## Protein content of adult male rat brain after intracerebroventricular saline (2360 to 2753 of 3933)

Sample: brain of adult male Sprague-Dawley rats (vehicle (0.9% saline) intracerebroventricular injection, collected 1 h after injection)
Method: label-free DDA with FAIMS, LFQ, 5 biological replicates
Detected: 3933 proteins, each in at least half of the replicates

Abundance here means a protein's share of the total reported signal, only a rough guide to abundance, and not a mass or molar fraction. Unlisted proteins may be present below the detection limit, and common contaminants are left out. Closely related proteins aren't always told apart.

Gene	Protein	Amount (ppm)	Seen in
Psmf1	Proteasome inhibitor PI31 subunit	37	5/5
Robo2	Roundabout guidance receptor 2	37	4/5
Sntb1	Beta-1-syntrophin	37	5/5
Tstd3	Thiosulfate sulfurtransferase like domain containing 3	37	4/5
Pafah1b3	Platelet-activating factor acetylhydrolase IB subunit alpha1	37	5/5
Aspscr1	ASPSCR1 tether for SLC2A4, UBX domain containing	37	5/5
Abcb7	Iron-sulfur clusters transporter ABCB7, mitochondrial	37	5/5
Csad	Cysteine sulfinic acid decarboxylase	37	5/5
Armt1	Damage-control phosphatase ARMT1	37	5/5
Eif3h	Eukaryotic translation initiation factor 3 subunit H	37	5/5
Gng5	Guanine nucleotide-binding protein G(I)/G(S)/G(O) subunit gamma-5	37	3/5
Cpsf6	Cleavage and polyadenylation specificity factor subunit 6	37	4/5
Ppp1r1a	Protein phosphatase 1 regulatory subunit 1A	37	5/5
Sugt1	Protein SGT1 homolog	37	5/5
Inpp5j	Phosphatidylinositol 4,5-bisphosphate 5-phosphatase A	37	5/5
Mvp	Major vault protein	37	5/5
Mrps16	Small ribosomal subunit protein bS16m	37	5/5
F3	Tissue factor	37	3/5
Fn1	Fibronectin	37	5/5
Fsd1l	Fibronectin type III and SPRY domain containing 1-like	36	5/5
Copb1	Coatomer subunit beta	36	5/5
Stx4	Syntaxin-4	36	5/5
C2		36	5/5
Gm2a	Ganglioside GM2 activator	36	5/5
Prkra	Interferon-inducible double-stranded RNA-dependent protein kinase activator A	36	5/5
Ptbp1	Polypyrimidine tract-binding protein 1	36	5/5
Capn1	Calpain-1 catalytic subunit	36	5/5
Rtn4ip1	NAD(P)H oxidoreductase RTN4IP1, mitochondrial	36	3/5
Hdhd5	Haloacid dehalogenase like hydrolase domain containing 5	36	4/5
Agpat4	1-acyl-sn-glycerol-3-phosphate acyltransferase delta	36	5/5
Sox9/Sox10	Transcription factor SOX-9	36	3/5
F2	Prothrombin	36	5/5
Galm	Galactose mutarotase	36	5/5
Ube3c	Ubiquitin-protein ligase E3C	36	5/5
Smarca5	SWI/SNF related, matrix associated, actin dependent regulator of chromatin, subfamily a, member 5	36	5/5
Smu1	WD40 repeat-containing protein SMU1	36	5/5
Creld1	Protein disulfide isomerase Creld1	36	5/5
Prkcd	Protein kinase C delta type	36	5/5
Rpa2	Replication protein A 32 kDa subunit	36	5/5
Traf3	TNF receptor-associated factor	36	4/5
Fdxr	NADPH:adrenodoxin oxidoreductase, mitochondrial	36	5/5
Prkaa1	5'-AMP-activated protein kinase catalytic subunit alpha-1	36	5/5
Sf3b5	Splicing factor 3B subunit 5	36	5/5
Sqstm1	Sequestosome-1	36	5/5
Rabggta	Geranylgeranyl transferase type-2 subunit alpha	36	5/5
Lims1	LIM and senescent cell antigen-like-containing domain protein	36	5/5
Cc2d1b	Coiled-coil and C2 domain-containing protein 1B	36	5/5
Taf15	TATA-box binding protein associated factor 15	36	3/5
Plbd2	Putative phospholipase B-like 2	36	5/5
Dnajb6	DnaJ homolog subfamily B member 6	36	5/5
Ccdc92	Coiled-coil domain containing 92	36	5/5
Gfus	GDP-L-fucose synthase	36	5/5
Tubg1	Tubulin gamma-1 chain	36	5/5
Hip1r	Huntingtin interacting protein 1 related	36	5/5
Mfsd6	Major facilitator superfamily domain-containing protein 6	36	5/5
Acin1	Apoptotic chromatin condensation inducer in the nucleus	35	5/5
Katnal1	Katanin p60 ATPase-containing subunit A-like 1	35	5/5
Dazap1	DAZ associated protein 1	35	5/5
Golga4	Golgin subfamily A member 4	35	5/5
Th	Tyrosine 3-monooxygenase	35	5/5
Vps26a	Vacuolar protein sorting-associated protein 26A	35	5/5
Fez1	Fasciculation and elongation protein zeta-1	35	3/5
Rnf11l2	RING finger protein 11	35	5/5
Rras2	RAS related 2	35	5/5
Akr7a2	Aflatoxin B1 aldehyde reductase member 2	35	5/5
Acsl1	Long-chain-fatty-acid--CoA ligase 1	35	5/5
Plpbp	Pyridoxal phosphate homeostasis protein	35	5/5
Rtca	RNA 3'-terminal phosphate cyclase	35	5/5
Prmt5	Protein arginine N-methyltransferase 5	35	5/5
Anp32e	Acidic leucine-rich nuclear phosphoprotein 32 family member E	35	5/5
Cd99l2	CD99 antigen-like protein 2	35	5/5
Isyna1	Inositol-3-phosphate synthase 1	35	5/5
Arhgap5	Rho GTPase-activating protein 5	35	5/5
Wdr48	WD repeat-containing protein 48	35	5/5
Abhd11	sn-1-specific diacylglycerol lipase ABHD11	35	5/5
Lamtor3	Ragulator complex protein LAMTOR3	35	5/5
Spon1	Spondin-1	35	5/5
Tor1aip1	Torsin-1A-interacting protein 1	35	5/5
Clvs2	Clavesin-2	35	5/5
Pir	Pirin	35	4/5
Idi1	Isopentenyl-diphosphate Delta-isomerase 1	35	5/5
Cstf2	Cleavage stimulation factor subunit 2	35	4/5
Mrpl9	Large ribosomal subunit protein bL9m	35	5/5
Cdc42ep1	Cdc42 effector protein 1	35	5/5
Map1s	Microtubule-associated protein 1S	35	5/5
Crkl	Crk-like protein	35	5/5
Cbr4	3-oxoacyl-[acyl-carrier-protein] reductase	35	5/5
Eif4g2	Eukaryotic translation initiation factor 4 gamma 2	35	5/5
Csdc2	Cold shock domain-containing protein C2	35	5/5
Gaa	Lysosomal alpha-glucosidase	35	5/5
Gucy1a2	Guanylate cyclase soluble subunit alpha-2	35	5/5
Vps4b	vesicle-fusing ATPase	35	5/5
A0A8I6A6D0		35	5/5
Prkab2	5'-AMP-activated protein kinase subunit beta-2	34	5/5
Mms19	MMS19 nucleotide excision repair protein	34	5/5
Ephb3	Receptor protein-tyrosine kinase	34	4/5
Fnta	Protein farnesyltransferase/geranylgeranyltransferase type-1 subunit alpha	34	5/5
Txnrd2	Thioredoxin reductase 2, mitochondrial	34	4/5
Tmt1a	Thiol methyltransferase 1A	34	5/5
Usp14	Ubiquitin carboxyl-terminal hydrolase	34	5/5
Ilvbl	2-hydroxyacyl-CoA lyase 2	34	5/5
Srsf5	Serine/arginine-rich splicing factor 5	34	5/5
Gdpgp1	GDP-D-glucose phosphorylase 1	34	4/5
Necab2	N-terminal EF-hand calcium-binding protein 2	34	5/5
Mrps25	Small ribosomal subunit protein mS25	34	5/5
S100a4	Protein S100-A4	34	5/5
Tm9sf3	Transmembrane 9 superfamily member	34	4/5
Ephx2	Bifunctional epoxide hydrolase 2	34	5/5
Tjp1	Tight junction protein ZO-1	34	5/5
Dcakd	Dephospho-CoA kinase domain-containing protein	34	5/5
Vti1b	Vesicle transport through interaction with t-SNAREs homolog 1B	34	5/5
Papss1	Bifunctional 3'-phosphoadenosine 5'-phosphosulfate synthase 1	34	5/5
Rnf123	E3 ubiquitin-protein ligase RNF123	34	5/5
Adissp	Adipose-secreted signaling protein	34	5/5
Nudt16l1	Tudor-interacting repair regulator protein	34	5/5
Niban2	Protein Niban 2	34	5/5
Cherp	Calcium homeostasis endoplasmic reticulum protein	34	5/5
Cast	Calpastatin	34	5/5
Diaph1	Protein diaphanous homolog 1	34	5/5
Eml1	Echinoderm microtubule-associated protein-like 1	34	5/5
Sort1	Sortilin	34	5/5
Pbrm1	Polybromo 1	34	5/5
Ophn1	Oligophrenin-1	34	5/5
Cntfr	Ciliary neurotrophic factor receptor subunit alpha	34	5/5
Atad1	Outer mitochondrial transmembrane helix translocase	34	5/5
Cacng2	Voltage-dependent calcium channel gamma-2 subunit	34	4/5
Ppp2r2d	Serine/threonine-protein phosphatase 2A 55 kDa regulatory subunit B delta isoform	34	5/5
Tbcd	Tubulin-specific chaperone D	34	5/5
Cul4b	Cullin-4B	34	5/5
A0A8I5ZNC2		34	5/5
Cpt1c	Palmitoyl thioesterase CPT1C	34	5/5
Ctps1	CTP synthase	34	5/5
Ap1g1	AP-1 complex subunit gamma	34	5/5
Gabrb1	Gamma-aminobutyric acid receptor subunit beta-1	34	5/5
Ppm1b	protein-serine/threonine phosphatase	33	5/5
Hccs	Holocytochrome c-type synthase	33	5/5
Ptpn23	Tyrosine-protein phosphatase non-receptor type 23	33	5/5
Mrpl3	Large ribosomal subunit protein uL3m	33	5/5
Bcar1	Breast cancer anti-estrogen resistance protein 1	33	5/5
Mpi	Mannose-6-phosphate isomerase	33	5/5
Iqgap1	IQ motif containing GTPase activating protein 1	33	5/5
Acan	Aggrecan core protein	33	5/5
Luc7l		33	5/5
Mtcl3	MTCL family member 3	33	5/5
Entpd2	Ectonucleoside triphosphate diphosphohydrolase 2	33	4/5
Erc1	ELKS/Rab6-interacting/CAST family member 1	33	5/5
Mtor	Serine/threonine-protein kinase mTOR	33	5/5
Atg3	Ubiquitin-like-conjugating enzyme ATG3	33	5/5
Mlycd	Malonyl-CoA decarboxylase, mitochondrial	33	5/5
Sardh	Sarcosine dehydrogenase, mitochondrial	33	5/5
Rbm39	RNA binding motif protein 39	33	5/5
Hace1	E3 ubiquitin-protein ligase HACE1	33	5/5
Ybx1	Y-box-binding protein 1	33	5/5
Adrm1	Proteasomal ubiquitin receptor ADRM1	33	4/5
Magi2	Membrane-associated guanylate kinase, WW and PDZ domain-containing protein 2	33	5/5
Usp24	Ubiquitin carboxyl-terminal hydrolase	33	5/5
Kazn	Kazrin	33	5/5
Slirp	SRA stem-loop-interacting RNA-binding protein, mitochondrial	33	4/5
Sec24b	SEC24 homolog B, COPII coat complex component	33	5/5
Adgrl3	Adhesion G protein-coupled receptor L3	33	5/5
Ppp2r5c	Serine/threonine-protein phosphatase 2A 56 kDa regulatory subunit	33	5/5
Ranbp6	Ran-binding protein 6	33	5/5
Ppt1	Palmitoyl-protein thioesterase 1	33	5/5
Lnpep	Leucyl-cystinyl aminopeptidase	33	5/5
Zyx	Zyxin	33	5/5
Mtx2	Metaxin 2	33	5/5
Arsa	Arylsulfatase A	33	5/5
Ufc1	Ubiquitin-fold modifier-conjugating enzyme 1	33	5/5
Snrpa1	Small nuclear ribonucleoprotein polypeptide A'	33	5/5
Apbb1	Amyloid beta precursor protein binding family B member 1	33	5/5
Kcnq2	Potassium voltage-gated channel subfamily KQT member 2	33	5/5
Ccdc127	Coiled-coil domain-containing protein 127	33	5/5
Thtpa	Thiamine-triphosphatase	33	5/5
Aldh18a1	Delta-1-pyrroline-5-carboxylate synthase	33	5/5
Nacad	NAC alpha domain containing	33	5/5
Spcs3	Signal peptidase complex subunit 3	33	5/5
Pcdh7	Protocadherin 7c	33	5/5
Kcna1/Kcna3	Potassium voltage-gated channel subfamily A member 1	33	4/5
Thumpd1	THUMP domain-containing protein 1	33	5/5
Snu13	NHP2-like protein 1	33	5/5
Ptprn2	Receptor-type tyrosine-protein phosphatase N2	32	5/5
Arfgef3	ARFGEF family member 3	32	5/5
Lysmd2	LysM and putative peptidoglycan-binding domain-containing protein 2	32	5/5
Mrps34	SplA/ryanodine receptor domain and SOCS box containing 3	32	5/5
Nbas	NBAS subunit of NRZ tethering complex	32	5/5
Snta1	Alpha-1-syntrophin	32	5/5
L2hgdh	L-2-hydroxyglutarate dehydrogenase, mitochondrial	32	5/5
Col14a1	Collagen alpha-1(XIV) chain	32	5/5
Wdr82	WD repeat-containing protein 82	32	5/5
Sphkap	A-kinase anchor protein SPHKAP	32	5/5
Gtf2i	General transcription factor II-I	32	5/5
Cpq	Carboxypeptidase Q	32	5/5
C9	Complement component C9	32	5/5
Scg3	Secretogranin-3	32	5/5
Skic8	Superkiller complex protein 8	32	5/5
Tfg	TRK-fused gene protein	32	5/5
Lcmt1	Leucine carboxyl methyltransferase 1	32	5/5
Pdxdc1	Pyridoxal-dependent decarboxylase domain-containing protein 1	32	5/5
Ptpn9	Tyrosine-protein phosphatase non-receptor type 9	32	5/5
Camlg	Guided entry of tail-anchored proteins factor CAMLG	32	5/5
Mtpn	Myotrophin	32	5/5
Gcn1	Stalled ribosome sensor GCN1	32	5/5
Lrrc4b	Leucine-rich repeat-containing protein 4B	32	4/5
Serpinc1	Serpin family C member 1	32	5/5
Larp1	La ribonucleoprotein 1, translational regulator	32	5/5
Cul2	Cullin 2	32	5/5
Flnc	Filamin-C	32	5/5
Kcnip2	A-type potassium channel modulatory protein KCNIP2	32	4/5
Cyp51a1	Lanosterol 14-alpha demethylase	32	5/5
Mylk	Myosin light chain kinase, smooth muscle	32	4/5
Ube4b	Ubiquitin conjugation factor E4	32	5/5
Spag9	C-Jun-amino-terminal kinase-interacting protein 4	32	5/5
Astn1	Astrotactin 1	32	5/5
Csk	Tyrosine-protein kinase CSK	32	5/5
Pls1	Plastin 1	32	5/5
Tmem9b	TMEM9 domain family, member B	32	4/5
Hdgfl2	Hepatoma-derived growth factor-related protein 2	32	5/5
Slc25a23	Mitochondrial adenyl nucleotide antiporter SLC25A23	32	5/5
Mxra7	Matrix remodeling associated 7	31	5/5
Nenf	Neudesin	31	5/5
Luzp1	Leucine zipper protein 1	31	5/5
Etf1	Eukaryotic peptide chain release factor subunit 1	31	5/5
Gnb4	Guanine nucleotide-binding protein subunit beta-4	31	5/5
Hdac2	Histone deacetylase	31	5/5
Zyg11b	Zyg-11 family member B, cell cycle regulator	31	5/5
Ark2n	Arkadia (RNF111) N-terminal like PKA signaling regulator 2N	31	4/5
Scfd1	Sec1 family domain-containing protein 1	31	5/5
Sorl1	Sortilin-related receptor	31	5/5
Ptgr2	Prostaglandin reductase 2	31	5/5
Lamc1	Laminin subunit gamma-1	31	5/5
Mboat7	Leukocyte receptor cluster member 4	31	4/5
Vkorc1l1	Vitamin K epoxide reductase complex subunit 1-like protein 1	31	4/5
Abca2	ATP-binding cassette sub-family A member 2	31	5/5
Oscp1	Protein OSCP1	31	5/5
Strip1	Striatin-interacting protein 1	31	5/5
Rabep1	Rab GTPase-binding effector protein 1	31	5/5
Wdr54	WD repeat domain 54	31	5/5
Hook3	Hook microtubule-tethering protein 3	31	5/5
Wnk2	non-specific serine/threonine protein kinase	31	5/5
Vps33a	Vacuolar protein sorting-associated protein 33A	31	5/5
Lrrc7	Leucine-rich repeat-containing protein 7	31	5/5
Camsap3	Calmodulin regulated spectrin-associated protein family, member 3	31	5/5
Mob4	MOB-like protein phocein	31	5/5
Slc44a2	Choline transporter-like protein 2	31	5/5
Pja2	E3 ubiquitin-protein ligase Praja-2	31	5/5
Fmnl2	Formin-like 2	31	5/5
Pofut1	GDP-fucose protein O-fucosyltransferase 1	31	4/5
Sf3b3	Splicing factor 3B subunit 3	31	5/5
Slc12a6	Solute carrier family 12, member 6	31	5/5
Vps35l	VPS35 endosomal protein-sorting factor-like	31	5/5
Als2	Alsin	31	5/5
Lipe	Hormone-sensitive lipase	31	5/5
Anxa1	Annexin A1	31	5/5
Exoc7	Exocyst complex component 7	31	5/5
Sipa1l1	Signal-induced proliferation-associated 1-like protein 1	31	5/5
Atcay	Caytaxin	31	5/5
Ahnak2	AHNAK nucleoprotein 2	31	4/5
Manf	Mesencephalic astrocyte-derived neurotrophic factor	30	5/5
Bltp3b	Bridge-like lipid transfer protein family member 3B	30	5/5
Dlgap2	Disks large-associated protein 2	30	5/5
Scrn3	Secernin 3	30	5/5
Rabgef1	RAB guanine nucleotide exchange factor 1	30	5/5
Kidins220	Kinase D-interacting substrate of 220 kDa	30	5/5
Lrpap1	Alpha-2-macroglobulin receptor-associated protein	30	5/5
Wdfy1	WD repeat and FYVE domain-containing protein 1	30	5/5
Msi2	Musashi RNA-binding protein 2	30	5/5
Chmp7	Charged multivesicular body protein 7	30	4/5
Ngef	Ephexin-1	30	5/5
Gde1	Glycerophosphodiester phosphodiesterase 1	30	4/5
Tnpo3	Transportin 3	30	5/5
Rasa1	Ras GTPase-activating protein 1	30	5/5
Eif3i	Eukaryotic translation initiation factor 3 subunit I	30	5/5
Slc39a10	Solute carrier family 39 member 10	30	5/5
Kif3b	Kinesin-like protein	30	5/5
Tnks1bp1	Tankyrase 1 binding protein 1	30	5/5
Cpne7	Copine-7	30	5/5
Coasy	Bifunctional coenzyme A synthase	30	5/5
Pgap1	GPI inositol-deacylase	30	5/5
Tmem38a	Trimeric intracellular cation channel type A	30	5/5
Prelp	Prolargin	30	5/5
Wdr26	WD repeat-containing protein 26	30	5/5
Ppp1r11	E3 ubiquitin-protein ligase PPP1R11	30	5/5
Exoc5	Exocyst complex component 5	30	5/5
Zfp512	Zinc finger protein 512	30	5/5
Dynlt3	Dynein light chain Tctex-type 3	30	5/5
Rasa3	Ras GTPase-activating protein 3	30	5/5
Ciapin1	Anamorsin	30	5/5
Tial1	Tia1 cytotoxic granule-associated RNA binding protein-like 1	30	5/5
Sdcbp	Syntenin-1	30	5/5
Sestd1	SEC14 domain and spectrin repeat-containing protein 1	30	5/5
Exoc1	Exocyst complex component 1	30	5/5
Saa4		30	5/5
Fbxo21	F-box protein 21	30	5/5
Cdk18	Cyclin-dependent kinase 18	30	5/5
Ago2	Protein argonaute-2	30	5/5
Sec24a	SEC24 homolog A, COPII coat complex component	30	5/5
Dgkh	Diacylglycerol kinase	30	5/5
Rab4a	Ras-related protein Rab-4A	30	5/5
Rnf214	Ring finger protein 214	29	5/5
Rprd1b	Regulation of nuclear pre-mRNA domain-containing protein	29	5/5
Specc1	Sperm antigen with calponin homology and coiled-coil domains 1	29	5/5
Cacna1a	Voltage-dependent P/Q-type calcium channel subunit alpha-1A	29	5/5
Grsf1	G-rich sequence factor 1	29	5/5
Ermp1	Endoplasmic reticulum metallopeptidase 1	29	5/5
Kiaa1549	KIAA1549 homolog	29	5/5
Bclaf1	Mitochondrial fission regulator 2	29	5/5
Emc8	ER membrane protein complex subunit 8	29	5/5
Akt1	RAC-alpha serine/threonine-protein kinase	29	5/5
Prpf6	Pre-mRNA-processing factor 6	29	5/5
Ppp1cc	Serine/threonine-protein phosphatase PP1-gamma catalytic subunit	29	3/5
Tigar	Fructose-2,6-bisphosphatase TIGAR	29	5/5
Tfam	Transcription factor A, mitochondrial	29	5/5
Snx7	Sorting nexin 7	29	4/5
Rnmt	mRNA cap guanine-N(7) methyltransferase	29	5/5
Ube2z	Ubiquitin-conjugating enzyme E2 Z	29	5/5
Pllp	Plasmolipin	29	4/5
Rgs6	Regulator of G-protein signaling 6	29	5/5
Mat2b	Methionine adenosyltransferase 2 subunit beta	29	5/5
Hsd17b12	Very-long-chain 3-oxoacyl-CoA reductase	29	5/5
Lamtor1	Ragulator complex protein LAMTOR1	29	5/5
Zfyve1	Zinc finger FYVE domain-containing protein 1	29	5/5
Cdc42bpa	Serine/threonine-protein kinase MRCK alpha	29	5/5
Hsdl1	Inactive hydroxysteroid dehydrogenase-like protein 1	29	5/5
Vcpip1	Deubiquitinating protein VCPIP1	29	5/5
Dhrs7b	Dehydrogenase/reductase SDR family member 7B	29	5/5
Mlf2	Myeloid leukemia factor 2	29	5/5
Plch2	Phosphoinositide phospholipase C	29	5/5
Man2c1	Alpha-mannosidase 2C1	29	5/5
Gart	Trifunctional purine biosynthetic protein adenosine-3	29	5/5
Tmed2	Transmembrane emp24 domain-containing protein 2	29	4/5
Ccm2	CCM2 scaffold protein	29	5/5
Vps29	Vacuolar protein sorting-associated protein 29	29	5/5
Wasl	Actin nucleation-promoting factor WASL	29	5/5
Nedd4l	HECT-type E3 ubiquitin transferase	29	5/5
Srp54	Signal recognition particle subunit SRP54	29	5/5
Gk	Glycerol kinase	29	5/5
Acbd4	Acyl-CoA-binding domain-containing protein 4	29	3/5
Pnpla8	Calcium-independent phospholipase A2-gamma	29	5/5
Stk24	Serine/threonine-protein kinase 24	29	5/5
Vps53	Vacuolar protein sorting-associated protein 53 homolog	29	5/5
Arhgap39	Rho GTPase-activating protein 39	29	4/5
Ptk2	Focal adhesion kinase 1	29	5/5
Nudt14	Uridine diphosphate glucose pyrophosphatase NUDT14	29	3/5
Daam1	Dishevelled associated activator of morphogenesis 1	28	5/5
Cacna2d3	Voltage-dependent calcium channel subunit alpha-2/delta-3	28	5/5
Tmod1	Tropomodulin-1	28	5/5
Rab33a	small monomeric GTPase	28	5/5
Kbtbd11	Kelch repeat and BTB domain containing 11	28	5/5
Pmpcb	Mitochondrial-processing peptidase subunit beta	28	5/5
Sephs1	Selenide, water dikinase 1	28	3/5
Trim9	E3 ubiquitin-protein ligase TRIM9	28	5/5
Zdhhc5	Palmitoyltransferase ZDHHC5	28	5/5
Farsa	Phenylalanine--tRNA ligase alpha subunit	28	5/5
Fam171a2	Family with sequence similarity 171, member A2	28	5/5
Abhd17b	Alpha/beta hydrolase domain-containing protein 17B	28	5/5
Phldb1	Pleckstrin homology-like domain family B member 1	28	5/5
Eif4e2	Eukaryotic translation initiation factor 4E type 2	28	5/5
Hmgcs2	Hydroxymethylglutaryl-CoA synthase, mitochondrial	28	5/5
Hdac6	Protein deacetylase HDAC6	28	5/5
Ndufaf1	Complex I intermediate-associated protein 30, mitochondrial	28	5/5
Pbxip1	Pre-B-cell leukemia transcription factor-interacting protein 1	28	5/5
Ctss	Cathepsin S	28	4/5
Maged1	Melanoma-associated antigen D1	28	5/5
Nell2	Protein kinase C-binding protein NELL2	28	4/5
Gabrb3	Gamma-aminobutyric acid receptor subunit beta-3	28	5/5
Sec24c	SEC24 homolog C, COPII coat complex component	28	5/5
Ddx23	RNA helicase	28	5/5
Smg1	Serine/threonine-protein kinase SMG1	28	5/5
Uba5	Ubiquitin-like modifier-activating enzyme 5	28	5/5
Htra2	HtrA serine peptidase 2	28	5/5
Serpinf2	Serpin family F member 2	28	5/5
Sart3	Spliceosome associated factor 3, U4/U6 recycling protein	28	5/5
Bcas3	BCAS3 microtubule associated cell migration factor	28	5/5
Tbcel	Tubulin-specific chaperone cofactor E-like protein	28	3/5
Cyp2d4	Cytochrome P450 2D4	28	5/5
Trappc14	Trafficking protein particle complex subunit 14	28	4/5
Slc6a5	Sodium- and chloride-dependent glycine transporter 2	28	4/5
Rsu1	Ras suppressor protein 1	28	5/5
Eif5b	Eukaryotic translation initiation factor 5B	28	5/5
Slc7a14	Solute carrier family 7, member 14	28	5/5
Mmaa	Metabolism of cobalamin associated A	28	5/5
Celf2	CUGBP Elav-like family member 2	28	5/5
Vps13a	Vacuolar protein sorting 13 homolog A	28	5/5
Gcat	Glycine C-acetyltransferase	28	5/5
A0A8I6A2H3		28	5/5
Ssr1	Translocon-associated protein subunit alpha	27	3/5
Cars2	Probable cysteine--tRNA ligase, mitochondrial	27	5/5
Vwa8	von Willebrand factor A domain-containing protein 8	27	5/5
Map4k3	Mitogen-activated protein kinase kinase kinase kinase 3	27	5/5
Sec23ip	SEC23-interacting protein	27	5/5
Kalrn	Kalirin	27	5/5
Pfkfb2	6-phosphofructo-2-kinase/fructose-2,6-bisphosphatase 2	27	5/5
Agt	Angiotensinogen	27	5/5
Stoml2	Stomatin-like protein 2, mitochondrial	27	5/5